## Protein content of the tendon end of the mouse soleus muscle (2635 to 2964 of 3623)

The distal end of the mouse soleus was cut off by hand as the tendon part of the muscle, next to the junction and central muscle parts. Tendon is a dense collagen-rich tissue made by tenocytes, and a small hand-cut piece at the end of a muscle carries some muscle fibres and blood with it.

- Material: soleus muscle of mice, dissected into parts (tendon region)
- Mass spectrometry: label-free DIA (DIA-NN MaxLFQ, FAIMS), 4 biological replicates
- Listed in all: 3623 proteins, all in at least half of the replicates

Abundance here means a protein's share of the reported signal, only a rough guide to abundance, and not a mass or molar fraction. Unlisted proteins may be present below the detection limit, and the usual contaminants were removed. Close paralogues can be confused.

| rank | gene | name | share (ppm) |
| --- | --- | --- | --- |
| 2635 | Me2 | NAD-dependent malic enzyme, mitochondrial | 15 |
| 2636 | Dennd4c | DENN domain-containing protein 4C | 15 |
| 2637 | Rela | Transcription factor p65 | 15 |
| 2638 | Gak | Cyclin-G-associated kinase | 15 |
| 2639 | Tmem38a | Trimeric intracellular cation channel type A | 15 |
| 2640 | Pds5b | Sister chromatid cohesion protein PDS5 homolog B | 15 |
| 2641 | Aldh1b1 | Aldehyde dehydrogenase X, mitochondrial | 15 |
| 2642 | Memo1 | Protein MEMO1 | 15 |
| 2643 | Lars2 | Probable leucine--tRNA ligase, mitochondrial | 15 |
| 2644 | Add2 | Beta-adducin | 15 |
| 2645 | Arhgap1 | Rho GTPase-activating protein 1 | 15 |
| 2646 | Pcnp | PEST proteolytic signal-containing nuclear protein | 15 |
| 2647 | Wbp11 | WW domain-binding protein 11 | 15 |
| 2648 | Plcg2 | 1-phosphatidylinositol 4,5-bisphosphate phosphodiesterase gamma-2 | 15 |
| 2649 | Insr | Insulin receptor | 15 |
| 2650 | Ca14 | Carbonic anhydrase 14 | 15 |
| 2651 | Xrn2 | 5'-3' exoribonuclease 2 | 15 |
| 2652 | Serpina10 | Protein Z-dependent protease inhibitor | 15 |
| 2653 | Scfd2 | Sec1 family domain-containing protein 2 | 15 |
| 2654 | Cope | Coatomer subunit epsilon | 15 |
| 2655 | Magt1 | Dolichyl-diphosphooligosaccharide--protein glycosyltransferase subunit MAGT1 | 15 |
| 2656 | Arfgap1 | ADP-ribosylation factor GTPase-activating protein 1 | 15 |
| 2657 | Mrrf | Ribosome-recycling factor, mitochondrial | 15 |
| 2658 | Il6st | Interleukin-6 receptor subunit beta | 15 |
| 2659 | Znf185 | Zinc finger protein 185 | 15 |
| 2660 | Lrrc20 | Leucine-rich repeat-containing protein 20 | 15 |
| 2661 | Tgoln1 | Trans-Golgi network integral membrane protein 1 | 15 |
| 2662 | Edf1 | Endothelial differentiation-related factor 1 | 15 |
| 2663 | Ppm1g | Protein phosphatase 1G | 15 |
| 2664 | Lias | Lipoyl synthase, mitochondrial | 15 |
| 2665 | Abcb7 | Iron-sulfur clusters transporter ABCB7, mitochondrial | 15 |
| 2666 | Brd4 | Bromodomain-containing protein 4 | 15 |
| 2667 | Map7d1 | MAP7 domain-containing protein 1 | 15 |
| 2668 | Tmem126a | Transmembrane protein 126A | 15 |
| 2669 | Ctps2 | CTP synthase 2 | 15 |
| 2670 | Ppme1 | Protein phosphatase methylesterase 1 | 15 |
| 2671 | FAM120A | Constitutive coactivator of PPAR-gamma-like protein 1 | 15 |
| 2672 | Stx6 | Syntaxin-6 | 15 |
| 2673 | Dip2b | Disco-interacting protein 2 homolog B | 15 |
| 2674 | Slit3 | Slit homolog 3 protein | 15 |
| 2675 | Manba | Beta-mannosidase | 15 |
| 2676 | Ptges2 | Prostaglandin E synthase 2 | 15 |
| 2677 | Vti1a | Vesicle transport through interaction with t-SNAREs homolog 1A | 15 |
| 2678 | Endod1 | Endonuclease domain-containing 1 protein | 15 |
| 2679 | Mogs | Mannosyl-oligosaccharide glucosidase | 15 |
| 2680 | Pafah1b1 | Platelet-activating factor acetylhydrolase IB subunit beta | 15 |
| 2681 | Nudt12 | NAD-capped RNA hydrolase NUDT12 | 15 |
| 2682 | Ppp6r3 | Serine/threonine-protein phosphatase 6 regulatory subunit 3 | 15 |
| 2683 | Strn | Striatin | 15 |
| 2684 | Nt5c3b | 7-methylguanosine phosphate-specific 5'-nucleotidase | 15 |
| 2685 | Znrd2 | Protein ZNRD2 | 15 |
| 2686 | Ufc1 | Ubiquitin-fold modifier-conjugating enzyme 1 | 15 |
| 2687 | Appl2 | DCC-interacting protein 13-beta | 15 |
| 2688 | Plcb3 | 1-phosphatidylinositol 4,5-bisphosphate phosphodiesterase beta-3 | 15 |
| 2689 | Efl1 | Elongation factor-like GTPase 1 | 15 |
| 2690 | Ctbp1 | C-terminal-binding protein 1 | 15 |
| 2691 | Zeb2 | Zinc finger E-box-binding homeobox 2 | 15 |
| 2692 | Preb | Guanine nucleotide-exchange factor SEC12 | 15 |
| 2693 | Stag2 | Cohesin subunit SA-2 | 15 |
| 2694 | Nfyb | Nuclear transcription factor Y subunit beta | 15 |
| 2695 | Copz2 | Coatomer subunit zeta-2 | 15 |
| 2696 | Tkfc | Triokinase/FMN cyclase | 15 |
| 2697 | Cryzl1 | Quinone oxidoreductase-like protein 1 | 14 |
| 2698 | Gfer | FAD-linked sulfhydryl oxidase ALR | 14 |
| 2699 | S100b | Protein S100-B | 14 |
| 2700 | Rer1 | Protein RER1 | 14 |
| 2701 | Abcc1 | Multidrug resistance-associated protein 1 | 14 |
| 2702 | Afap1 | Actin filament-associated protein 1 | 14 |
| 2703 | Ptpn23 | Tyrosine-protein phosphatase non-receptor type 23 | 14 |
| 2704 | Phc3 | Polyhomeotic-like protein 3 | 14 |
| 2705 | Acp1 | Low molecular weight phosphotyrosine protein phosphatase | 14 |
| 2706 | Mthfd1l | Monofunctional C1-tetrahydrofolate synthase, mitochondrial | 14 |
| 2707 | Msr1 | Macrophage scavenger receptor types I and II | 14 |
| 2708 | Fntb | Protein farnesyltransferase subunit beta | 14 |
| 2709 | Ubqln1 | Ubiquilin-1 | 14 |
| 2710 | Eif4a1 | Eukaryotic initiation factor 4A-I | 14 |
| 2711 | Scin | Scinderin | 14 |
| 2712 | Eif3k | Eukaryotic translation initiation factor 3 subunit K | 14 |
| 2713 | Fndc3a | Fibronectin type-III domain-containing protein 3A | 14 |
| 2714 | Mapk12 | Mitogen-activated protein kinase 12 | 14 |
| 2715 | Fkbp15 | FK506-binding protein 15 | 14 |
| 2716 | Gusb | Beta-glucuronidase | 14 |
| 2717 | Snrnp70 | U1 small nuclear ribonucleoprotein 70 kDa | 14 |
| 2718 | Itga3 | Integrin alpha-3 | 14 |
| 2719 | Mmrn1 | Multimerin-1 | 14 |
| 2720 | Itgb2 | Integrin beta-2 | 14 |
| 2721 | Cpne1 | Copine-1 | 14 |
| 2722 | Dbnl | Drebrin-like protein | 14 |
| 2723 | Smarce1 | SWI/SNF-related matrix-associated actin-dependent regulator of chromatin subfamily E member 1 | 14 |
| 2724 | Sh3kbp1 | SH3 domain-containing kinase-binding protein 1 | 14 |
| 2725 | Mrpl13 | Large ribosomal subunit protein uL13m | 14 |
| 2726 | Pofut2 | GDP-fucose protein O-fucosyltransferase 2 | 14 |
| 2727 | Man2b2 | Epididymis-specific alpha-mannosidase | 14 |
| 2728 | Rdh11 | Retinol dehydrogenase 11 | 14 |
| 2729 | Use1 | Vesicle transport protein USE1 | 14 |
| 2730 | Rasa3 | Ras GTPase-activating protein 3 | 14 |
| 2731 | Dync1li2 | Cytoplasmic dynein 1 light intermediate chain 2 | 14 |
| 2732 | Ppm1f | Protein phosphatase 1F | 14 |
| 2733 | Tbc1d9b | TBC1 domain family member 9B | 14 |
| 2734 | Mrpl54 | Large ribosomal subunit protein mL54 | 14 |
| 2735 | Ecsit | Evolutionarily conserved signaling intermediate in Toll pathway, mitochondrial | 14 |
| 2736 | Phkb | Phosphorylase b kinase regulatory subunit beta | 14 |
| 2737 | Antxr1 | Anthrax toxin receptor 1 | 14 |
| 2738 | Cul1 | Cullin-1 | 14 |
| 2739 | Mrpl28 | Large ribosomal subunit protein bL28m | 14 |
| 2740 | Dhx29 | ATP-dependent RNA helicase DHX29 | 14 |
| 2741 | Fkbp8 | Peptidyl-prolyl cis-trans isomerase FKBP8 | 14 |
| 2742 | Nmnat3 | Nicotinamide/nicotinic acid mononucleotide adenylyltransferase 3 | 14 |
| 2743 | Clec11a | C-type lectin domain family 11 member A | 14 |
| 2744 | Pam | Peptidyl-glycine alpha-amidating monooxygenase | 14 |
| 2745 | Rbm15 | RNA-binding protein 15 | 14 |
| 2746 | Camk2b | Calcium/calmodulin-dependent protein kinase type II subunit beta | 14 |
| 2747 | Smarca2 | SWI/SNF-related matrix-associated actin-dependent regulator of chromatin subfamily A member 2 | 14 |
| 2748 | Cpd | Carboxypeptidase D | 14 |
| 2749 | Nudt7 | Peroxisomal coenzyme A diphosphatase NUDT7 | 13 |
| 2750 | Fadd | FAS-associated death domain protein | 13 |
| 2751 | Lemd3 | Inner nuclear membrane protein Man1 | 13 |
| 2752 | Ablim2 | Actin-binding LIM protein 2 | 13 |
| 2753 | Dpp7 | Dipeptidyl peptidase 2 | 13 |
| 2754 | Ppp2r5e | Serine/threonine-protein phosphatase 2A 56 kDa regulatory subunit epsilon isoform | 13 |
| 2755 | Man2a1 | Alpha-mannosidase 2 | 13 |
| 2756 | Emc4 | ER membrane protein complex subunit 4 | 13 |
| 2757 | Rab24 | Ras-related protein Rab-24 | 13 |
| 2758 | Kif1c | Kinesin-like protein KIF1C | 13 |
| 2759 | Lancl1 | Glutathione S-transferase LANCL1 | 13 |
| 2760 | Cobll1 | Cordon-bleu protein-like 1 | 13 |
| 2761 | Gfpt1 | Glutamine--fructose-6-phosphate aminotransferase [isomerizing] 1 | 13 |
| 2762 | Rad50 | DNA repair protein RAD50 | 13 |
| 2763 | Nipsnap3b | Protein NipSnap homolog 3B | 13 |
| 2764 | Abraxas2 | BRISC complex subunit Abraxas 2 | 13 |
| 2765 | Ptpn11 | Tyrosine-protein phosphatase non-receptor type 11 | 13 |
| 2766 | Ccpg1 | Cell cycle progression protein 1 | 13 |
| 2767 | Atox1 | Copper transport protein ATOX1 | 13 |
| 2768 | Q8WUR0 | Protein C19orf12 homolog | 13 |
| 2769 | Cdnf | Cerebral dopamine neurotrophic factor | 13 |
| 2770 | Iigp1 | Interferon-inducible GTPase 1 | 13 |
| 2771 | Dhrs7b | Dehydrogenase/reductase SDR family member 7B | 13 |
| 2772 | Rbm24/Rbm38 | RNA-binding protein 24 | 13 |
| 2773 | Tfeb | Transcription factor EB | 13 |
| 2774 | Dsp | Desmoplakin | 13 |
| 2775 | Lamp1 | Lysosome-associated membrane glycoprotein 1 | 13 |
| 2776 | Ptpn9 | Tyrosine-protein phosphatase non-receptor type 9 | 13 |
| 2777 | Mief1 | Mitochondrial dynamics protein MID51 | 13 |
| 2778 | Tjp2 | Tight junction protein 2 | 13 |
| 2779 | Rbmxl1 | RNA binding motif protein, X-linked-like-1 | 13 |
| 2780 | Filip1l | Filamin A-interacting protein 1-like | 13 |
| 2781 | Serpinb8 | Serpin B8 | 13 |
| 2782 | Cdh2 | Cadherin-2 | 13 |
| 2783 | Dusp29 | Dual specificity phosphatase 29 | 13 |
| 2784 | Rcc1 | Regulator of chromosome condensation | 13 |
| 2785 | Mlip | Muscular LMNA-interacting protein | 13 |
| 2786 | Itgb3 | Integrin beta-3 | 13 |
| 2787 | Fyttd1 | UAP56-interacting factor | 13 |
| 2788 | Rftn1 | Raftlin | 13 |
| 2789 | Surf6 | Surfeit locus protein 6 | 13 |
| 2790 | Exoc7 | Exocyst complex component 7 | 13 |
| 2791 | Trappc3 | Trafficking protein particle complex subunit 3 | 13 |
| 2792 | Naa25 | N-alpha-acetyltransferase 25, NatB auxiliary subunit | 13 |
| 2793 | Hm13 | Signal peptide peptidase | 13 |
| 2794 | Gnao1 | Guanine nucleotide-binding protein G(o) subunit alpha | 13 |
| 2795 | Mrpl49 | Large ribosomal subunit protein mL49 | 13 |
| 2796 | Entpd5 | Ectonucleoside triphosphate diphosphohydrolase 5 | 13 |
| 2797 | Prkg1 | cGMP-dependent protein kinase 1 | 13 |
| 2798 | Dcxr | L-xylulose reductase | 13 |
| 2799 | Asap1 | Arf-GAP with SH3 domain, ANK repeat and PH domain-containing protein 1 | 13 |
| 2800 | Kifbp | KIF-binding protein | 13 |
| 2801 | Pfkp | ATP-dependent 6-phosphofructokinase, platelet type | 13 |
| 2802 | Pik3r1 | Phosphatidylinositol 3-kinase regulatory subunit alpha | 13 |
| 2803 | Rbm22 | Pre-mRNA-splicing factor RBM22 | 13 |
| 2804 | Antxr2 | Anthrax toxin receptor 2 | 13 |
| 2805 | Dnajc1 | DnaJ homolog subfamily C member 1 | 13 |
| 2806 | Pgp | Glycerol-3-phosphate phosphatase | 13 |
| 2807 | Bag6 | Large proline-rich protein BAG6 | 13 |
| 2808 | Eny2 | Transcription and mRNA export factor ENY2 | 13 |
| 2809 | Naprt | Nicotinate phosphoribosyltransferase | 13 |
| 2810 | Elmod2 | ELMO domain-containing protein 2 | 13 |
| 2811 | Ubxn6 | UBX domain-containing protein 6 | 13 |
| 2812 | Rab34 | Ras-related protein Rab-34 | 13 |
| 2813 | Vps26b | Vacuolar protein sorting-associated protein 26B | 13 |
| 2814 | Phlda3 | Pleckstrin homology-like domain family A member 3 | 13 |
| 2815 | Slc25a42 | Mitochondrial coenzyme A transporter SLC25A42 | 13 |
| 2816 | Hacl1 | 2-hydroxyacyl-CoA lyase 1 | 13 |
| 2817 | Amy2a5 | Pancreatic alpha-amylase 2a5 | 13 |
| 2818 | Arhgef2 | Rho guanine nucleotide exchange factor 2 | 13 |
| 2819 | Ddx46 | Probable ATP-dependent RNA helicase DDX46 | 13 |
| 2820 | Setd7 | Histone-lysine N-methyltransferase SETD7 | 13 |
| 2821 | Wls | Protein wntless homolog | 13 |
| 2822 | Cd209b | CD209 antigen-like protein B | 12 |
| 2823 | Nom1 | Nucleolar MIF4G domain-containing protein 1 | 12 |
| 2824 | Aox1 | Aldehyde oxidase 1 | 12 |
| 2825 | Ccdc80 | Coiled-coil domain-containing protein 80 | 12 |
| 2826 | Dock9 | Dedicator of cytokinesis protein 9 | 12 |
| 2827 | Ttc1 | Tetratricopeptide repeat protein 1 | 12 |
| 2828 | Pals2 | Protein PALS2 | 12 |
| 2829 | Smpx | Small muscular protein | 12 |
| 2830 | Mospd2 | Motile sperm domain-containing protein 2 | 12 |
| 2831 | Smad3 | Mothers against decapentaplegic homolog 3 | 12 |
| 2832 | Lrrc2 | Leucine-rich repeat-containing protein 2 | 12 |
| 2833 | Mmaa | Methylmalonic aciduria type A homolog, mitochondrial | 12 |
| 2834 | Gss | Glutathione synthetase | 12 |
| 2835 | Czib | CXXC motif containing zinc binding protein | 12 |
| 2836 | Dnajb12 | DnaJ homolog subfamily B member 12 | 12 |
| 2837 | Pum3 | Pumilio homolog 3 | 12 |
| 2838 | Rhoc | Rho-related GTP-binding protein RhoC | 12 |
| 2839 | Gfm2 | Ribosome-releasing factor 2, mitochondrial | 12 |
| 2840 | Rasip1 | Ras-interacting protein 1 | 12 |
| 2841 | Pex5 | Peroxisomal targeting signal 1 receptor | 12 |
| 2842 | Rab3gap2 | Rab3 GTPase-activating protein non-catalytic subunit | 12 |
| 2843 | Nup107 | Nuclear pore complex protein Nup107 | 12 |
| 2844 | Epn2 | Epsin-2 | 12 |
| 2845 | Armt1 | Damage-control phosphatase ARMT1 | 12 |
| 2846 | Homer3 | Homer protein homolog 3 | 12 |
| 2847 | Gde1 | Glycerophosphodiester phosphodiesterase 1 | 12 |
| 2848 | Plod2 | Procollagen-lysine,2-oxoglutarate 5-dioxygenase 2 | 12 |
| 2849 | Hars2 | Histidine--tRNA ligase, mitochondrial | 12 |
| 2850 | Nras | GTPase NRas | 12 |
| 2851 | Aldob | Fructose-bisphosphate aldolase B | 12 |
| 2852 | Pde3b | cGMP-inhibited 3',5'-cyclic phosphodiesterase 3B | 12 |
| 2853 | Cd99l2 | CD99 antigen-like protein 2 | 12 |
| 2854 | Cdc42ep4 | Cdc42 effector protein 4 | 12 |
| 2855 | Gpat3 | Glycerol-3-phosphate acyltransferase 3 | 12 |
| 2856 | Fnbp1 | Formin-binding protein 1 | 12 |
| 2857 | Rdh14 | Retinol dehydrogenase 14 | 12 |
| 2858 | Msi2 | RNA-binding protein Musashi homolog 2 | 12 |
| 2859 | Ppp2r1b | Serine/threonine-protein phosphatase 2A 65 kDa regulatory subunit A beta isoform | 12 |
| 2860 | Ggh | Gamma-glutamyl hydrolase | 12 |
| 2861 | Aldh3b1 | Aldehyde dehydrogenase family 3 member B1 | 12 |
| 2862 | Urod | Uroporphyrinogen decarboxylase | 12 |
| 2863 | Scyl2 | SCY1-like protein 2 | 12 |
| 2864 | Hgs | Hepatocyte growth factor-regulated tyrosine kinase substrate | 12 |
| 2865 | Zc3h15 | Zinc finger CCCH domain-containing protein 15 | 12 |
| 2866 | Npepl1 | Probable aminopeptidase NPEPL1 | 12 |
| 2867 | Prkcd | Protein kinase C delta type | 12 |
| 2868 | Pacs1 | Phosphofurin acidic cluster sorting protein 1 | 12 |
| 2869 | Rab5b | Ras-related protein Rab-5B | 12 |
| 2870 | Sympk | Symplekin | 12 |
| 2871 | Cdk5 | Cyclin-dependent kinase 5 | 12 |
| 2872 | Lsm12 | Protein LSM12 | 12 |
| 2873 | Bmal1 | Basic helix-loop-helix ARNT-like protein 1 | 12 |
| 2874 | Col4a1 | Collagen alpha-1(IV) chain | 12 |
| 2875 | Gvin1 | Interferon-induced very large GTPase 1 | 12 |
| 2876 | Tsc22d3 | TSC22 domain family protein 3 | 12 |
| 2877 | Plcb1 | 1-phosphatidylinositol 4,5-bisphosphate phosphodiesterase beta-1 | 12 |
| 2878 | Keap1 | Kelch-like ECH-associated protein 1 | 12 |
| 2879 | Optn | Optineurin | 12 |
| 2880 | Vps13a | Intermembrane lipid transfer protein VPS13A | 12 |
| 2881 | Exoc1 | Exocyst complex component 1 | 12 |
| 2882 | Anp32e | Acidic leucine-rich nuclear phosphoprotein 32 family member E | 12 |
| 2883 | Stx2 | Syntaxin-2 | 12 |
| 2884 | Mpp7 | MAGUK p55 subfamily member 7 | 12 |
| 2885 | Prpf4 | U4/U6 small nuclear ribonucleoprotein Prp4 | 12 |
| 2886 | Spon1 | Spondin-1 | 12 |
| 2887 | Cbx1 | Chromobox protein homolog 1 | 12 |
| 2888 | Ttc7a | Tetratricopeptide repeat protein 7A | 12 |
| 2889 | Smpdl3b | Acid sphingomyelinase-like phosphodiesterase 3b | 11 |
| 2890 | Dbi | Acyl-CoA-binding protein | 11 |
| 2891 | Rab22a | Ras-related protein Rab-22A | 11 |
| 2892 | Aip | AH receptor-interacting protein | 11 |
| 2893 | Enah | Protein enabled homolog | 11 |
| 2894 | Trmt112 | Multifunctional methyltransferase subunit TRM112-like protein | 11 |
| 2895 | Kirrel1 | Kin of IRRE-like protein 1 | 11 |
| 2896 | Prnp | Major prion protein | 11 |
| 2897 | Mtm1 | Myotubularin | 11 |
| 2898 | Zc3hav1 | Zinc finger CCCH-type antiviral protein 1 | 11 |
| 2899 | Abcd1 | ATP-binding cassette sub-family D member 1 | 11 |
| 2900 | Xrcc5 | X-ray repair cross-complementing protein 5 | 11 |
| 2901 | Usp4 | Ubiquitin carboxyl-terminal hydrolase 4 | 11 |
| 2902 | Mrps5 | Small ribosomal subunit protein uS5m | 11 |
| 2903 | Tlr3 | Toll-like receptor 3 | 11 |
| 2904 | Vta1 | Vacuolar protein sorting-associated protein VTA1 homolog | 11 |
| 2905 | Qrich1 | Transcriptional regulator QRICH1 | 11 |
| 2906 | Polr2a | DNA-directed RNA polymerase II subunit RPB1 | 11 |
| 2907 | Arl1 | ADP-ribosylation factor-like protein 1 | 11 |
| 2908 | Pdgfrb | Platelet-derived growth factor receptor beta | 11 |
| 2909 | Gigyf2 | GRB10-interacting GYF protein 2 | 11 |
| 2910 | Uba6 | Ubiquitin-like modifier-activating enzyme 6 | 11 |
| 2911 | Ptgr1 | Prostaglandin reductase 1 | 11 |
| 2912 | Yme1l1 | ATP-dependent zinc metalloprotease YME1L1 | 11 |
| 2913 | Nsun2 | RNA cytosine C(5)-methyltransferase NSUN2 | 11 |
| 2914 | Mrpl40 | Large ribosomal subunit protein mL40 | 11 |
| 2915 | Edil3 | EGF-like repeat and discoidin I-like domain-containing protein 3 | 11 |
| 2916 | Nol3 | Nucleolar protein 3 | 11 |
| 2917 | Gpc6 | Glypican-6 | 11 |
| 2918 | Os9 | Protein OS-9 | 11 |
| 2919 | Nherf1 | Na(+)/H(+) exchange regulatory cofactor NHE-RF1 | 11 |
| 2920 | Prpf3 | U4/U6 small nuclear ribonucleoprotein Prp3 | 11 |
| 2921 | Rbm42 | RNA-binding protein 42 | 11 |
| 2922 | Ddx42 | ATP-dependent RNA helicase DDX42 | 11 |
| 2923 | Clpx | ATP-dependent clpX-like chaperone, mitochondrial | 11 |
| 2924 | Naa10 | N-alpha-acetyltransferase 10 | 11 |
| 2925 | Parp3 | Protein mono-ADP-ribosyltransferase PARP3 | 11 |
| 2926 | Epb41l3 | Band 4.1-like protein 3 | 11 |
| 2927 | Sart1 | U4/U6.U5 tri-snRNP-associated protein 1 | 11 |
| 2928 | Xpo4 | Exportin-4 | 11 |
| 2929 | Eloc | Elongin-C | 11 |
| 2930 | Sms | Spermine synthase | 11 |
| 2931 | Washc2 | WASH complex subunit 2 | 11 |
| 2932 | Arap1 | Arf-GAP with Rho-GAP domain, ANK repeat and PH domain-containing protein 1 | 11 |
| 2933 | Cpsf2 | Cleavage and polyadenylation specificity factor subunit 2 | 11 |
| 2934 | Cbx5 | Chromobox protein homolog 5 | 11 |
| 2935 | Masp1 | Mannan-binding lectin serine protease 1 | 11 |
| 2936 | Alad | Delta-aminolevulinic acid dehydratase | 11 |
| 2937 | Msrb3 | Methionine-R-sulfoxide reductase B3, mitochondrial | 11 |
| 2938 | Lactb | Serine beta-lactamase-like protein LACTB, mitochondrial | 11 |
| 2939 | Smarcc1 | SWI/SNF complex subunit SMARCC1 | 11 |
| 2940 | Cutc | Copper homeostasis protein cutC homolog | 11 |
| 2941 | Drap1 | Dr1-associated corepressor | 11 |
| 2942 | Ubap1 | Ubiquitin-associated protein 1 | 11 |
| 2943 | Znf22 | Zinc finger protein 22 | 11 |
| 2944 | Elp3 | Elongator complex protein 3 | 11 |
| 2945 | Bmp2k | BMP-2-inducible protein kinase | 11 |
| 2946 | Stx18 | Syntaxin-18 | 11 |
| 2947 | Stam | Signal transducing adapter molecule 1 | 11 |
| 2948 | Mtfr1l | Mitochondrial fission regulator 1-like | 11 |
| 2949 | Myl10 | Myosin regulatory light chain 10 | 11 |
| 2950 | Sardh | Sarcosine dehydrogenase, mitochondrial | 11 |
| 2951 | Snap23 | Synaptosomal-associated protein 23 | 11 |
| 2952 | Apip | Methylthioribulose-1-phosphate dehydratase | 11 |
| 2953 | Arhgap24 | Rho GTPase-activating protein 24 | 11 |
| 2954 | Vac14 | Protein VAC14 homolog | 11 |
| 2955 | Dock1 | Dedicator of cytokinesis protein 1 | 11 |
| 2956 | Plrg1 | Pleiotropic regulator 1 | 11 |
| 2957 | Filip1 | Filamin-A-interacting protein 1 | 11 |
| 2958 | Tacc1 | Transforming acidic coiled-coil-containing protein 1 | 11 |
| 2959 | Lsm4 | U6 snRNA-associated Sm-like protein LSm4 | 11 |
| 2960 | Tbxas1 | Thromboxane-A synthase | 11 |
| 2961 | Rigi | Antiviral innate immune response receptor RIG-I | 10 |
| 2962 | Slc30a9 | Proton-coupled zinc antiporter SLC30A9, mitochondrial | 10 |
| 2963 | Aldh1a3 | Retinaldehyde dehydrogenase 3 | 10 |
| 2964 | Fxr2 | RNA-binding protein FXR2 | 10 |